== Mus musculus Bco1, Beta,beta-carotene 15,15'-dioxygenase ==

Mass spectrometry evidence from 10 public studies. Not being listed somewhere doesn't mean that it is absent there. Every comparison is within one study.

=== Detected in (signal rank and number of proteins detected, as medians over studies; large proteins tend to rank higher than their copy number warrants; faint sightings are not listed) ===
* mini-oocytes  rank 1300 of 6000 (1 study)
* liver  rank 3900 of 6100 (6 studies, 2800 to 4300)

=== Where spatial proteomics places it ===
* cytoplasm  liver

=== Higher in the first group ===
* CCl4 vs olive oil control, in liver of male C57BL/6 mice: 1.6× (n=3)
* hepatocyte-specific Atg7 knockout vs control, in cytoplasmic fraction of livers from 3-month-old C57BL/6 mice: 4.9×

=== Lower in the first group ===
* NPLC0393 vs no NPLC0393, both with CCl4, in liver of male C57BL/6 mice: 1.4× (n=3)
* 4 weeks vs 1 week of age, in liver of C57BL/6J mice: 2.3× (n=10)